## rsbV Anti-sigma-B factor antagonist in Bacillus subtilis

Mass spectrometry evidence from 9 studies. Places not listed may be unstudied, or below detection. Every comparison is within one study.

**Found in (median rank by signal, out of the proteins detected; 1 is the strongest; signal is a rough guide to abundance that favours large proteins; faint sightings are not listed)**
- cultured cells [no. 320 of 1700 (6 studies, 220 to 570)]
- pellicle biofilm [no. 430 of 2500 (1 study)]
- spores and germinating cells [no. 640 of 1500 (1 study)]

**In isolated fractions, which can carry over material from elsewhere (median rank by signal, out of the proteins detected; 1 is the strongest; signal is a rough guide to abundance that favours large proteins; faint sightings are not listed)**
- cultured cells, cytosol [no. 240 of 1100 (1 study)]
- cultured cells, soluble fraction [no. 400 of 1700 (1 study)]

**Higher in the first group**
- 75 g/L surfactin (10 min) vs untreated, in Bacillus subtilis strain 168 (KM0) cells grown in mineral salt medium: 1.9x (n=3)
- 1 mM diamide for 1 h vs untreated control, in cytosolic proteins of Bacillus subtilis 168 trp+ grown in Belitsky minimal medium: 1.9x (n=3)
- 3% ethanol (60 min) vs untreated, in Bacillus subtilis PY79 wild-type cells: 4.3x (n=3)
- 3% ethanol (60 min) vs untreated, in stressosome deletion strain, in Bacillus subtilis PY79 cells with clean deletion of rsbRA-rsbS and all other stressosome components: 3.3x (n=3)
- 3% ethanol (60 min) vs untreated, in rsbRA/rsbS stop-codon strain, in Bacillus subtilis PY79 cells with stop codons in rsbRA and rsbS and deletion of other stressosome components: 14x (n=3)
- 15 min at 54 °C vs before heat shock, wild type, in Bacillus subtilis cultures grown in LB medium at 37 °C: 3.5x (n=3)
- 30 min at 54 °C vs before heat shock, wild type, in Bacillus subtilis cultures grown in LB medium at 37 °C: 3.2x (n=3)
- 60 min at 54 °C vs before heat shock, wild type, in Bacillus subtilis cultures grown in LB medium at 37 °C: 2.4x (n=3)
- 15 min at 54 °C vs before heat shock, ymcA deletion, in Bacillus subtilis cultures grown in LB medium at 37 °C: 4.3x (n=3); this study has 2 more such comparisons
- transition phase vs late exponential phase, wild type, in Bacillus subtilis 168 cells grown in LB: 1.7x (n=4)
- transition phase vs late exponential phase, ymcA deletion, in Bacillus subtilis 168 cells grown in LB: 1.9x (n=4)
- transition phase vs late exponential phase, (p)ppGpp0 mutant, in Bacillus subtilis 168 cells grown in LB: 2.5x (n=4)
- transition phase vs late exponential phase, (p)ppGpp0 ymcA double mutant, in Bacillus subtilis 168 cells grown in LB: 3.4x (n=4)

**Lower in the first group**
- stressosome component deletion vs wild type, untreated, in Bacillus subtilis PY79 cells with clean deletion of rsbRA-rsbS and all other stressosome components vs Bacillus subtilis PY79 wild-type cells: 2.1x (n=3)
- rsbRA and rsbS stop codons with other stressosome component deletions vs wild type, untreated, in Bacillus subtilis PY79 cells with stop codons in rsbRA and rsbS and deletion of other stressosome components vs Bacillus subtilis PY79 wild-type cells: 1.6x (n=3)
- 20 h vs 8 h of biofilm growth, in pellicle biofilm of Bacillus subtilis NCIB 3610: 1.8x (n=3)
- 32 h vs 8 h of biofilm growth, in pellicle biofilm of Bacillus subtilis NCIB 3610: 1.8x (n=3)